Homo sapiens MED11 Mediator of RNA polymerase II transcription subunit 11

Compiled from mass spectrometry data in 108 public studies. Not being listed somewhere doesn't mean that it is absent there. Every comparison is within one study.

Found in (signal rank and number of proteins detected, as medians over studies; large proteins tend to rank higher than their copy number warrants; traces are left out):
  T-REx-293 cells [#190 of 5200 (1 study)]
  head and neck squamous cell carcinoma tumor [#970 of 9200 (1 study)]
  teratoma [#1800 of 3400 (1 study)]
  transplanted colon organoids [#2800 of 6700 (1 study)]
  OV81.2 cells [#3100 of 7200 (1 study)]
  AMO-1 cells [#2700 of 5300 (1 study)]
  HEK293T cells [#3200 of 7000 (9 studies, middle half 2900 to 4500)]
  H9 embryonic stem cells [#2700 of 4600 (1 study)]
  BeWo b30 cells [#2500 of 4000 (1 study)]
  SK-N-BE(2)-C cells [#2700 of 4700 (1 study)]
  lymphoma cell lines [#3800 of 9100 (1 study)]
  colon organoids [#3700 of 7500 (1 study)]
  LP-1 cells [#3900 of 8100 (1 study)]
  leukemic stem/progenitor cells [#3900 of 7800 (1 study)]
  HT-1080 cells [#3200 of 5000 (1 study)]
  DLD-1 cells [#4300 of 8900 (3 studies, 2600 to 5000)]
  SH-SY5Y cells [#3900 of 7500 (3 studies, 1900 to 4400)]
  HT-29 cells [#4400 of 9100 (3 studies, 1100 to 6000)]
  OPM-2 cells [#4200 of 8100 (1 study)]
  Merkel cell carcinoma xenograft tumor (Homo sapiens with Mus musculus) [#4900 of 11000 (1 study)]
  DAOY cells [#4000 of 7000 (1 study)]
  A2780 cells [#4100 of 7300 (1 study)]
  embryoid bodies [#4100 of 7200 (1 study)]
  OVCAR-3 cells [#4500 of 8700 (2 studies, 3200 to 5800)]
  Huh7 cells [#4600 of 9000 (2 studies, 4000 to 5200)]
  SW480 cells [#4500 of 8500 (1 study)]
  skull [#3500 of 5100 (1 study)]
  iPSC-derived cardiomyocytes [#4000 of 6500 (3 studies, 3200 to 5000)]
  vertebra [#3700 of 5700 (1 study)]
  iPSC-derived midbrain progenitor cells [#4000 of 6700 (1 study)]
  PSN1 cells [#4700 of 8900 (1 study)]
  VL-17A cells [#3900 of 6100 (1 study)]
  induced pluripotent stem cells [#4400 of 7600 (6 studies, 3300 to 5300)]
  HUVEC-CS cells [#3900 of 5900 (1 study)]
  induced hepatocytes [#3900 of 5900 (1 study)]
  peripheral blood mononuclear cells [#4200 of 6600 (1 study)]
  RCC4 cells [#4100 of 6300 (1 study)]
  OV231 cells [#4400 of 7200 (1 study)]
  U2OS cells [#4500 of 7500 (2 studies, 2900 to 6100)]
  MIA PaCa-2 cells [#4500 of 7300 (2 studies, 4200 to 4800)]
  iPSC-derived cardiac cells [#4400 of 6800 (1 study)]
  MCF7 cells [#4800 of 8000 (4 studies, 2900 to 5800)]
  HUVEC [#4900 of 8500 (1 study)]
  MOLT-4 cells [#4200 of 6100 (1 study)]
  mobilized peripheral blood CD34+ cells [#4900 of 8300 (1 study)]
  K562 cells [#4300 of 6300 (6 studies, 2000 to 5800)]
  MEL202 R625G-DEG cells [#4800 of 7900 (1 study)]
  HMy2.C1R cells [#4800 of 7700 (1 study)]
  HMC3 cells [#5000 of 8100 (2 studies, 4800 to 5100)]
  RKO cells [#4700 of 7200 (2 studies)]
  SU.86.86 cells [#5000 of 7900 (1 study)]
  Jurkat cells [#5200 of 8400 (3 studies, 4500 to 5500)]
  QBI-293 cells [#4800 of 7000 (1 study)]
  BT-549 cells [#4800 of 7000 (1 study)]
  HepG2 cells [#5000 of 7700 (4 studies, 3200 to 6200)]
  22Rv1 cells [#4900 of 7300 (1 study)]
  A375 cells [#5100 of 7900 (2 studies, 4000 to 6200)]
  CD4+ T cells [#5100 of 7700 (1 study)]
  SW1463 cells [#5400 of 8600 (1 study)]
  HEK293 cells [#5400 of 8500 (10 studies, middle half 4200 to 6000)]
  aortic endothelial cells [#5500 of 8600 (1 study)]
  HAP1 cells [#5100 of 7600 (1 study)]
  cardiac endothelial cells [#5500 of 8400 (1 study)]
  HCT116 cells [#5600 of 8500 (2 studies, 5400 to 5800)]
  PANC-1 cells [#5600 of 8400 (1 study)]
  SNU-C5 cells [#5400 of 8000 (1 study)]
  SNU-C5 cells (Homo sapiens with Escherichia coli) [#5900 of 9100 (1 study)]
  KYSE-270 cells [#5600 of 8300 (1 study)]
  NCI-H660 cells [#6500 of 9500 (1 study)]
  colorectal tumor [#7000 of 10000 (1 study)]

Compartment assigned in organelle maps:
  nucleus [NCI-H727 cells, iNeurons]

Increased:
  human A375 melanoma cells; vemurafenib (24 h) vs untreated: 1.7-fold (n=3)
  primary B cells isolated from human peripheral blood and cultured; EBV infection (4 days) vs uninfected: 1.3-fold (n=3)
  human induced pluripotent stem cells 201B7 vs human dermal fibroblasts HDF1388 in culture; iPSC 201B7 vs parental dermal fibroblasts: 1.6-fold (n=3)
  human NCI-H510 small cell lung cancer cells with doxycycline-inducible ONECUT2; ONECUT2 induction with doxycycline vs uninduced: 2.1-fold (n=4)

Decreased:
  human A549 cells; PR8 wild-type influenza A virus infection vs mock: 2-fold (n=6)
  human ASC/TERT1 adipose-derived mesenchymal stem cells carrying an empty vector; osteogenic induction for 14 days vs growth medium (day 0), mock control cells: 2-fold (n=3)
  10-week cortical organoids differentiated from human induced pluripotent stem cells vs human induced pluripotent stem cells (UCLiOO017-A-1 line); cortical organoids (IDMA medium) vs undifferentiated iPSCs: quantified only in iPSC (n=3)
  human neural stem cells differentiated in culture for 14 days vs human neural stem cells in culture; 14 days of differentiation (PBS) vs undifferentiated: 3.1-fold (n=3)
  human HCC827 lung adenocarcinoma cells; gefitinib-resistant HCC827/GR vs parental HCC827: 1.6-fold (n=3)
  human HEK293 cells; MFN2 knockout vs wild type: 1.6-fold (n=5)
  human HEK293T cells; NDUFB10 knockout vs wild type: 1.6-fold (n=3)
  human HepG2 hepatoma cells; acetaminophen vs DMSO vehicle: 2.2-fold (n=3)
  human HepG2 hepatoma cells; diclofenac vs DMSO vehicle: 2.6-fold (n=3)
  proliferative early-passage human IMR90 lung fibroblasts; serum starvation (0.01% FBS, 1 day) vs complete medium: 1.6-fold (n=3)
  human hiPSC-derived Ngn2-induced neurons vs human hiPSCs; Ngn2-induced neurons (18 days) vs hiPSCs: 2.7-fold (n=2)
  H9 human embryonic stem cells differentiating into induced neurons by NGN2 induction; day 1 vs day 0 of neuronal differentiation: 1.9-fold (n=2)
  H9 human embryonic stem cells differentiating into induced neurons by NGN2 induction; day 2 vs day 0 of neuronal differentiation: 2.3-fold (n=2)
  H9 human embryonic stem cells differentiating into induced neurons by NGN2 induction; day 4 vs day 0 of neuronal differentiation: 1.6-fold (n=2)
  H9 human embryonic stem cells differentiating into induced neurons by NGN2 induction; day 6 vs day 0 of neuronal differentiation: 1.9-fold (n=2); this study has 3 more such comparisons
  pancreatic cells differentiated in vitro from human embryonic stem cell line HUES8; day 59 duct-like organoids vs day 13 pancreatic progenitors: 1.3-fold (n=3)
  tissue-engineered human veins; reconditioning with whole blood vs decellularized: 1.4-fold (n=15)

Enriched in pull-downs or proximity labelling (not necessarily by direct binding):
  GFP-Trap pull-downs from human cells expressing GFP-RPB1; GFP-RPB1 pull-down vs blocked beads, UV-irradiated wild-type cells: quantified only in WT UV (n=4)
  streptavidin pull-downs from human HCT116 cells; base-edited endogenous p53-BirA* fusion vs uncut T2A-BirA* cells (no guide RNA): 6.7-fold (n=3)
  anti-HA pull-downs of the chromatin fraction from human U2OS SPT6-AID cells; HA-RPB3 pull-down vs untagged control pull-down: quantified only in HA-RPB3 control (n=3)

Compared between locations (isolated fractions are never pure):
  Homo sapiens; blood outgrowth endothelial cells vs umbilical vein endothelial cells, both untreated: 2.7-fold lower (n=3)
  Homo sapiens; HLE cells vs PH5CH hepatocytes: 6.3-fold lower (n=3)